# Uncharacterized protein LOC445104 (zgc:91999) in Danio rerio

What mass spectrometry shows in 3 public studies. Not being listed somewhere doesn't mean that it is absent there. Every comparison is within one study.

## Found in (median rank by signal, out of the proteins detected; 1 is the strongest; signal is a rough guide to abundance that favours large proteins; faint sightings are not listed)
* embryo [#1800 of 7700 (1 study)]
* larval trunk [#1600 of 5700 (1 study)]
* larva [#2300 of 6000 (1 study)]